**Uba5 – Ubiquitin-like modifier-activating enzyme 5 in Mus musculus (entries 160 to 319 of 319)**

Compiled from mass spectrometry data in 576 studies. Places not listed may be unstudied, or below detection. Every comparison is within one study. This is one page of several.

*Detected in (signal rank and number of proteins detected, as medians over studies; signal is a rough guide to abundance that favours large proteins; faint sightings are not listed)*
* muscle satellite cells	#1900 of 2700 (1 study)
* spleen T cells	#2100 of 3300 (1 study)
* gonadal white adipocytes	#3200 of 7600 (1 study)
* pluripotent stem cells	#3000 of 7000 (1 study)
* dentate gyrus granule cell layer	#2200 of 3700 (1 study)
* hepatocytes	#2700 of 5400 (4 studies, 1200 to 4200)
* muscle stem cells	#2800 of 5900 (2 studies, 2700 to 2800)
* proximal colon	#2800 of 5900 (1 study)
* colon epithelial cells	#2800 of 5800 (4 studies, 2100 to 3900)
* cortical GFP-negative cells	#2100 of 3200 (1 study)
* mIMCD-3 cells	#2500 of 4700 (1 study)
* right atrium	#2700 of 5500 (2 studies, 2500 to 3000)
* AML12 cells	#2800 of 5800 (2 studies, 1900 to 3700)
* γδT17 cells	#2900 of 6100 (1 study)
* right ventricle	#2600 of 4900 (2 studies, 2200 to 2900)
* diaphragm	#2900 of 6100 (1 study)
* immortalized macrophages	#2200 of 3400 (2 studies, 1200 to 3200)
* gastrocnemius muscle	#2200 of 3400 (3 studies, 1900 to 3600)
* alveolar type 2 cells	#2300 of 3700 (1 study)
* podocytes	#2800 of 5500 (2 studies, 2100 to 3400)
* calvaria	#2500 of 4600 (1 study)
* embryonic stem cells	#2600 of 5000 (23 studies, middle half 2100 to 3100)
* posterior presomitic mesoderm	#3200 of 7400 (1 study)
* cytotoxic T cells	#3100 of 6600 (5 studies, 1700 to 3600)
* activated B cells	#3400 of 7800 (2 studies, 3200 to 3500)
* intestine	#3300 of 7600 (3 studies, 2400 to 5200)
* blastocyst	#2500 of 4400 (3 studies, 2000 to 3900)
* brown adipose tissue	#3000 of 6000 (5 studies, 2700 to 4100)
* heart left ventricle	#2600 of 4700 (2 studies, 2300 to 2900)
* spleen B cells	#3000 of 5900 (2 studies, 2800 to 3100)
* cecum	#2500 of 4200 (1 study)
* LM3 cells	#3000 of 5800 (1 study)
* jejunum	#2900 of 5400 (3 studies, 2400 to 3800)
* sperm	#2700 of 4600 (2 studies, 2600 to 2700)
* glomerulus	#3100 of 6300 (3 studies, 2900 to 4500)
* forearm bone	#3200 of 6400 (1 study)
* back skin	#2400 of 3600 (1 study)
* cortical astrocytes	#3200 of 6500 (1 study)
* spermatogonia	#3100 of 5900 (2 studies, 2400 to 3800)
* heart	#2700 of 4600 (15 studies, middle half 2100 to 3100)
* forepaw	#2400 of 3500 (1 study)
* lineage-negative bone marrow cells	#2600 of 4000 (1 study)
* C2C12 myotubes	#2500 of 3800 (3 studies, 1900 to 4100)
* round spermatids	#3200 of 6100 (2 studies, 2400 to 4100)
* reprogrammed hepatocytes	#2600 of 3800 (1 study)
* CGR8 cells	#3200 of 6000 (1 study)
* dentate gyrus	#2900 of 4700 (1 study)
* pancreatic cancer organoids	#3000 of 5100 (1 study)
* skeletal muscle	#3700 of 7500 (2 studies, 3500 to 3900)
* neural retina	#3400 of 6200 (2 studies, 3300 to 3400)
* glomerular endothelial cells	#2700 of 4000 (1 study)
* circle of Willis	#2700 of 4000 (1 study)
* J774A.1 cells	#3300 of 5900 (1 study)
* embryo head	#3700 of 7400 (1 study)
* marginal zone B cells	#3000 of 4900 (1 study)
* left ventricle	#3000 of 4900 (3 studies, 2400 to 3800)
* splenic marginal zone B cells	#3000 of 4900 (1 study)
* AML cells	#3200 of 5600 (1 study)
* peritoneal mast cells	#3000 of 4700 (1 study)
* CLU177 cells	#2800 of 4100 (1 study)
* preCFU-E bone marrow progenitors	#2900 of 4400 (1 study)
* Pfa1 cells	#2800 of 4100 (1 study)
* mast cells	#3600 of 6600 (1 study)
* macrophages	#3300 of 5500 (2 studies, 3200 to 3400)
* mini-oocytes	#3400 of 6000 (1 study)
* MEF cells	#3200 of 5100 (1 study)
* cortical cultures	#2900 of 4200 (1 study)
* pelvis	#3500 of 6100 (1 study)
* naive CD8+ T cells	#3000 of 4300 (1 study)
* B16-F10 cells	#4000 of 7400 (1 study)
* Neuro-2a cells	#4000 of 7200 (2 studies, 3300 to 4700)
* colon epithelium (Mus musculus with Citrobacter rodentium)	#3800 of 6300 (1 study)
* embryo	#3600 of 5700 (1 study)
* N9 microglia	#3800 of 6300 (1 study)
* head	#3700 of 5800 (1 study)
* splenic red pulp macrophages	#3900 of 6400 (1 study)
* pancreatic cancer cells	#4200 of 7100 (1 study)
* femur	#3900 of 6200 (1 study)
* kidney tubules	#4000 of 6600 (1 study)
* kidney glomerulus	#4700 of 8800 (1 study)
* hematopoietic progenitor cells	#4100 of 6600 (1 study)
* lymph node T cells	#4300 of 7000 (1 study)
* bone marrow inflammatory monocytes	#4200 of 6700 (1 study)
* NSC-34 cells	#4200 of 6300 (1 study)
* liver sinusoidal endothelial cells	#4300 of 6500 (1 study)
* intestinal epithelial cells	#4800 of 7300 (1 study)
* spinal cord stem cell cultures	#5000 of 7700 (1 study)
* hippocampal graft (Homo sapiens with Mus musculus)	#5000 of 7600 (1 study)
* hepatoma cells	#5800 of 8600 (1 study)

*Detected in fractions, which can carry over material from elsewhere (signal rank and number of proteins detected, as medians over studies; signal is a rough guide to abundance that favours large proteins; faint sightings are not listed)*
* MIN6 cells, culture medium	#270 of 1100 (1 study)
* cortical neuron neurites, neurites	#850 of 4500 (1 study)
* hippocampus, cytosol	#1200 of 7800 (1 study)
* bone marrow, cytoplasm	#1400 of 7300 (1 study)
* cerebral cortex, cytosol	#1500 of 8200 (1 study)
* brain microvessels, microvascular fragments	#1700 of 9100 (1 study)
* cortical neuron soma, soma	#1300 of 5800 (1 study)
* C2C12 cells, cytoplasm	#1800 of 6900 (1 study)
* cerebral cortex, synaptosomes	#2200 of 8100 (1 study)
* cerebral cortex, synaptoneurosomes	#2400 of 8600 (1 study)
* hippocampus, synaptosomes	#2400 of 8100 (1 study)

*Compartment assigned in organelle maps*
* cytosol	E14TG2a cells
* actin-binding proteins	cortical neurons
* cytoplasm	liver

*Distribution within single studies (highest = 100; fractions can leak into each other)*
* left atrium 100, right atrium 85, right ventricle 40, left ventricle 36
* brain 100, liver 55, kidney 51
* brain 100, lung 80, stomach 75, small intestine 72, down to skeletal muscle 41
* dorsal spinal cord 100, sciatic nerve 91, dorsal root ganglion 47, paw skin 38

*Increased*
* brown adipose tissue of mice; Emc3 knockout vs floxed control: 2.1× (n=3)
* EpCAM+ colonic epithelial cells sorted from distal colon of C57BL/6 mice; C. rodentium-attached vs non-attached cells, wild-type infection at 6 dpi: 1.8× (n=3)
* EpCAM+ colonic epithelial cells sorted from distal colon of C57BL/6 mice; C. rodentium-attached vs non-attached cells, CRM12 infection at 6 dpi: 1.8× (n=3)
* cultured mouse cells with wild-type ZNG1; Beng50 vs untreated, wild-type cells: 1.6× (n=4)
* cultured mouse cells with mutant ZNG1 vs cultured mouse cells with wild-type ZNG1; ZNG1 mutant vs wild type, both with Beng50: 1.7× (n=4)
* hearts of 26-day-old Bud23 fl/fl mice; Bud23 knockout (Mck-Cre) vs Cre-negative littermate control: quantified only in Bud23 knockout (n=3)
* neutrophils differentiated from mouse Hoxb8 cells for 4 days vs mouse Hoxb8 cell-derived progenitors, before differentiation; day 4 neutrophils vs day 0 progenitors, control cells: 1.5× (n=3)
* livers of adult female mice after 24 h fasting; hepatocyte Tsc1 knockout with RagA GTP vs wild type: 1.3× (n=4)
* cytoplasmic fraction of livers from 3-month-old C57BL/6 mice; hepatocyte-specific Atg7 knockout vs control: 2×
* mouse macrophages in culture; Neisseria OMVs (50 µg/mL, 24 h) vs PBS: 1.6× (n=3)
* macrophages differentiated in culture from mouse Hoxb8 progenitors with M-CSF; LPS (100 ng/ml, 24 h) vs untrained: 1.6× (n=4)
* oocyte-like cells (mini-oocytes) induced in culture from mouse embryonic stem cells vs fully grown oocytes collected from ovaries of mice; 4F mini-oocytes (day 21) vs in vivo fully grown oocytes: 1.8× (n=3)
* oocyte-like cells (mini-oocytes) induced in culture from mouse embryonic stem cells vs fully grown oocytes collected from ovaries of mice; 8F mini-oocytes (day 21) vs in vivo fully grown oocytes: 2.8× (n=3)
* islets of Langerhans from young adult mice; beta-cell Atg7 knockout vs littermate control: 1.3× (n=3)
* primary hepatocytes isolated from liver of adult male C57BL/6NTac mice and 2D-cultured vs liver of adult male C57BL/6NTac mice; 24 h 2D culture of primary hepatocytes vs whole liver: 2.2× (n=8)
* testis of six-week-old male C57 mice; NHWD870 (4 mg/kg, 3 weeks) vs untreated: 1.4× (n=3)

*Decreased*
* B cells purified from lymph nodes of adult C57BL/6 mice; anti-IgM (40 h) vs naive: 2.1× (n=3)
* B cells purified from lymph nodes of adult C57BL/6 mice; anti-IgM + anti-CD40 (40 h) vs naive: 2.4× (n=3)
* B cells purified from lymph nodes of adult C57BL/6 mice; anti-IgM + anti-CD40 + IL-4 (40 h) vs naive: 2.1× (n=3)
* B cells purified from lymph nodes of adult C57BL/6 mice; anti-IgM + IL-4 (40 h) vs naive: 2.1× (n=3)
* CD8+ T cells from wild-type mice; CD3/CD28 stimulation for 48 h vs not stimulated, Foxk1 knockout: 1.6× (n=4)
* decellularized extracellular matrix of colon from mice; DSS colitis day 10 vs healthy: 1.9× (n=5)
* mouse embryonic fibroblasts and early iPSC colonies during reprogramming with Yamanaka factors; CYLD-deficient vs wild-type, day 3 of reprogramming: 1.6× (n=3)
* mouse embryonic fibroblasts and early iPSC colonies during reprogramming with Yamanaka factors; CYLD-deficient vs wild-type, day 4 of reprogramming: 2.2× (n=3)
* liver of C57BL/6N-background mice; Apc/Smad4 intestinal cancer cachexia vs wild-type littermates, females: 1.4× (n=2)
* liver of C57BL/6N-background mice; Apc/Smad4 intestinal cancer cachexia vs wild-type littermates, males: 1.4× (n=2)
* mouse embryonic fibroblast (MEF) cells; osmotic stress (sucrose 450 mosm/L, 24 h) vs control medium, both mock transfected: 1.8× (n=5)
* oocytes isolated from mouse ovaries; postnatal day 10 vs day 5: 1.7× (n=6)
* oocytes isolated from mouse ovaries; postnatal day 15 vs day 10: 2× (n=6)
* right ventricle of male C57BL/6J mice; old (20 months) vs young (3 months): 2.3× (n=5)
* sorted male germ cells from mouse testis; early pachytene vs zygotene spermatocytes: 1.6× (n=3)

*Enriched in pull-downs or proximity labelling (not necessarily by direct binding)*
* streptavidin pull-downs from L3-L5 dorsal root ganglia of adult mice fed biotin water; Advillin-Cre TurboID vs Cre-negative control, both given biotin water: quantified only in TurboID neurons (n=8)
* immunoprecipitates from E16.5 foetal testes of mice; anti-SPOCD1 IP vs control rabbit serum IP, wild-type testes: quantified only in SPOCD1 IP wild-type (n=3)
* immunoprecipitates from E16.5 foetal testes of mice; anti-SPOCD1 IP from K464A mutant testes vs control rabbit serum IP: quantified only in SPOCD1 IP K464A (n=3)
* acyl-biotin exchange pull-downs from immortalized mouse bone marrow-derived macrophages; hydroxylamine-treated vs no-hydroxylamine control, untreated cells: 3.1× (n=3)
* acyl-biotin exchange pull-downs from immortalized mouse bone marrow-derived macrophages; hydroxylamine-treated vs no-hydroxylamine control, LPS-stimulated cells: 2.9× (n=3)
* streptavidin pull-downs from medial forebrain bundle of adult mice with APEX2 expressed in dopaminergic neurons; APEX2 labeling vs APEX2-negative control: quantified only in MFB APEX2 (n=4)
* streptavidin pull-downs from striatum of adult mice with APEX2 expressed in dopaminergic neurons; APEX2 labeling vs APEX2-negative control: quantified only in Str APEX2 (n=4)
* streptavidin pull-downs of APEX2-biotinylated proteins from the striatum of adult mice with Anxa1-Cre-targeted dopamine axons; Anxa1-Cre APEX2 pull-down vs Cre-negative control, Lrrk2 G2019S vehicle: quantified only in G2019S vehicle (n=3)
* streptavidin pull-downs from ventral midbrain of adult mice with APEX2 expressed in dopaminergic neurons; APEX2 labeling vs APEX2-negative control: quantified only in VM APEX2 (n=4)

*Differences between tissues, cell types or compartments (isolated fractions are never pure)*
* Mus musculus; brain capillary fraction vs whole brain lysate: 3.5× lower (n=4)
* Mus musculus; isolated brain endothelial cells vs full brain tissue: 1.6× lower (n=4)
* Mus musculus; dorsal spinal cord vs dorsal root ganglia: 2.1× higher (n=6)
* FACS-sorted cells from mouse embryonic stem cell-derived gastruloids; RFP-positive vs reporter-negative cells: 1.5× higher (n=3)
* Mus musculus; kidney vs brain: 2× lower (n=2)
* Mus musculus; kidney vs brain: 1.4× lower (n=2)
* heart tissue of mice; left atrium vs left ventricle: 2.7× higher (n=3)
* Mus musculus; liver vs brain: 1.8× lower (n=2)
* Mus musculus nuclear extract; lung vs liver, ZT7: 2× higher (n=3)
* mouse neural stem cells; nucleus vs whole cell input: 3.5× lower (n=4)
* mouse neural stem cells; nucleus vs cytosol: 4.5× lower (n=4)
* Mus musculus; pDC vs cDC1: 2.7× higher (n=4)
* heart tissue of mice; right atrium vs right ventricle: 1.9× higher (n=3)